# Serum proteome of adults with myotonic dystrophy type 1 (Homo sapiens)

Serum was collected from adults with genetically confirmed myotonic dystrophy type 1 taking part in a multi-centre clinical trial of cognitive behavioural therapy against standard care, at the start of the trial and after 10 months. The disease is caused by an expanded CTG repeat in the DMPK gene and affects muscle, brain and many other organs. Undepleted serum was digested and analysed by label-free data-independent acquisition mass spectrometry, and all samples are pooled here regardless of time point or trial arm.

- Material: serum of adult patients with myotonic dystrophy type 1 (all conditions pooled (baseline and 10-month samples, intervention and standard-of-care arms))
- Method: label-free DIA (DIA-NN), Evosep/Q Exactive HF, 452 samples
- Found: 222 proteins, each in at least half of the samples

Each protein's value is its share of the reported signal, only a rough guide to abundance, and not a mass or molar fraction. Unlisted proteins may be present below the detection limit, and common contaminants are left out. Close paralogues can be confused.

- ALB	390000 ppm
- IGHG1	85000 ppm
- APOA1	47000 ppm
- TF	37000 ppm
- IGHA1	34000 ppm
- HP/HPR	28000 ppm
- IGKC	27000 ppm
- HPX	23000 ppm
- A2M	22000 ppm
- C3	13000 ppm
- IGHG2	12000 ppm
- SERPINA1	11000 ppm
- CP	9600 ppm
- APOC3	9500 ppm
- IGLL5	9200 ppm
- TTR	8500 ppm
- IGHM	8200 ppm
- SERPING1	7300 ppm
- VTN	6600 ppm
- KNG1	6500 ppm
- APOB	6200 ppm
- AMBP	5900 ppm
- GC	5600 ppm
- IGKV4-1	5400 ppm
- APOH	5400 ppm
- ITIH2	5300 ppm
- C4A/C4B	5200 ppm
- ORM2	5200 ppm
- ORM1	4900 ppm
- IGHA2	4600 ppm
- AHSG	4600 ppm
- IGKV3D-11/IGKV3-11	4600 ppm
- HBB	4600 ppm
- PLG	4300 ppm
- CFH	4100 ppm
- SERPINA3	4100 ppm
- IGKV3-7	3800 ppm
- C4BPA	3700 ppm
- APOD	3500 ppm
- A1BG	3500 ppm
- ITIH4	3400 ppm
- SERPINC1	3400 ppm
- APOA4	3100 ppm
- APOE	3000 ppm
- IGKV3-20	3000 ppm
- IGHG3	3000 ppm
- CLU	2800 ppm
- AZGP1	2700 ppm
- APCS	2400 ppm
- CFB	2400 ppm
- F2	2400 ppm
- HBA1	2400 ppm
- JCHAIN	2300 ppm
- IGLC7/IGLL5	2200 ppm
- RBP4	2100 ppm
- ITIH1	2100 ppm
- APOA2	2100 ppm
- SAA4	2000 ppm
- IGHV3-74	2000 ppm
- FN1	1900 ppm
- C5	1700 ppm
- SERPINF2	1700 ppm
- HRG	1700 ppm
- IGHV3-23	1600 ppm
- PON1	1600 ppm
- AGT	1500 ppm
- APOM	1400 ppm
- SERPIND1	1400 ppm
- AFM	1400 ppm
- C4B	1400 ppm
- IGHV6-1	1300 ppm
- IGLV1-47	1200 ppm
- APOL1	1200 ppm
- CD5L	1200 ppm
- GSN	1100 ppm
- APOC1	1100 ppm
- C1R	1000 ppm
- PPBP	950 ppm
- SERPINA6	930 ppm
- IGHG4	930 ppm
- C1QB	920 ppm
- HPR	900 ppm
- C8G	890 ppm
- IGKV1-5	870 ppm
- LRG1	860 ppm
- IGKV3D-15	830 ppm
- F12	820 ppm
- C1S	820 ppm
- C9	820 ppm
- IGFALS	810 ppm
- PGLYRP2	800 ppm
- C1QC	800 ppm
- KLKB1	760 ppm
- PROS1	710 ppm
- IGHV3-7	670 ppm
- CFI	660 ppm
- CPN2	630 ppm
- IGHV3-64D	590 ppm
- SERPINA4	590 ppm
- LPA	590 ppm
- APOC2	580 ppm
- PF4/PF4V1	570 ppm
- SERPINF1	570 ppm
- IGHV3-49	500 ppm
- IGHV2-70D	490 ppm
- CPB2	490 ppm
- ITIH3	490 ppm
- C6	480 ppm
- LUM	460 ppm
- PON3	460 ppm
- FCN3	450 ppm
- C8B	450 ppm
- C8A	430 ppm
- IGLL1	410 ppm
- IGKV2D-24/IGKV2-24	410 ppm
- THBS1	390 ppm
- C7	390 ppm
- IGHD	390 ppm
- LGALS3BP	390 ppm
- GPX3	370 ppm
- C4BPB	370 ppm
- C2	360 ppm
- CFHR1	350 ppm
- IGHV1OR15-1	340 ppm
- A0A0J9YY99 Ig-like domain-containing protein	340 ppm
- ATRN	330 ppm
- IGHV3-72	320 ppm
- SERPINA7	310 ppm
- C1QA	310 ppm
- IGLV7-46	300 ppm
- HABP2	300 ppm
- IGHV5-51	290 ppm
- FGA	280 ppm
- IGLV8-61	280 ppm
- SHBG	280 ppm
- IGHV3-38	270 ppm
- F9	260 ppm
- CLEC3B	260 ppm
- IGHV3-43D	260 ppm
- CFP	260 ppm
- IGHV4-28	250 ppm
- CFHR2	240 ppm
- FBLN1	230 ppm
- BCHE	230 ppm
- SERPINA5	230 ppm
- F10	220 ppm
- LCAT	220 ppm
- PZP	220 ppm
- A0A0G2JRQ6 Ig-like domain-containing protein	220 ppm
- IGKV1-17	210 ppm
- GPLD1	210 ppm
- BTD	210 ppm
- F13B	190 ppm
- CPN1	180 ppm
- IGHV3-15	180 ppm
- APOC4	170 ppm
- DEFA1/DEFA3	160 ppm
- IGKV1-16	160 ppm
- LBP	160 ppm
- SELENOP	150 ppm
- FETUB	140 ppm
- CFHR4	140 ppm
- IGFBP3	140 ppm
- IGKV1-8	130 ppm
- IGLV2-18	130 ppm
- C1RL	130 ppm
- IGLV3-10	130 ppm
- SAA1	130 ppm
- IGHV1-2	120 ppm
- IGHV2-26	120 ppm
- HGFAC	120 ppm
- MASP1	110 ppm
- ECM1	100 ppm
- IGKV6-21	100 ppm
- SELL	99 ppm
- MASP2	98 ppm
- HBD	98 ppm
- IGHV1-69	95 ppm
- IGKV1D-8	95 ppm
- SERPINA10	90 ppm
- IGHV3-64	88 ppm
- F5	84 ppm
- ACTB/ACTG1	83 ppm
- EFEMP1	83 ppm
- MST1	82 ppm
- VWF	81 ppm
- PLTP	81 ppm
- IGKV1-39/IGKV1D-39	79 ppm
- CFD	75 ppm
- IGF2	75 ppm
- F11	74 ppm
- CD14	72 ppm
- TGFBI	72 ppm
- QSOX1	60 ppm
- CNDP1	59 ppm
- PROC	57 ppm
- ADIPOQ	55 ppm
- S100A8	55 ppm
- FCGBP	53 ppm
- IGLV3-9	36 ppm
- IGLV3-19	36 ppm
- PIGR	35 ppm
- TFRC	30 ppm
- CDH5	28 ppm
- S100A9	27 ppm
- PCYOX1	26 ppm
- VASN	24 ppm
- CETP	23 ppm
- CRP	22 ppm
- SPARC	20 ppm
- PRG4	18 ppm
- CD44	18 ppm
- SPP2	15 ppm
- B2M	15 ppm
- GP1BA	15 ppm
- GP5	15 ppm
- CFHR5	14 ppm
- MBL2	12 ppm
- APMAP	12 ppm
- PI16	11 ppm
- LYZ	11 ppm
- FGB	8.8 ppm

Albumin dominates, followed by immunoglobulins, apolipoprotein A-I, transferrin, haptoglobin and hemopexin, as expected for serum that was not depleted of its most abundant proteins. Much of the rest is complement factors, protease inhibitors of the serpin and inter-alpha-trypsin inhibitor families, and other liver-made acute-phase and transport proteins, so low-abundance tissue-leakage proteins are sparse. Hemoglobin beta at a modest level likely reflects some red cell lysis during blood handling. The samples come from about 250 patients, most of whom gave blood at both time points, so they are repeat samples rather than independent individuals.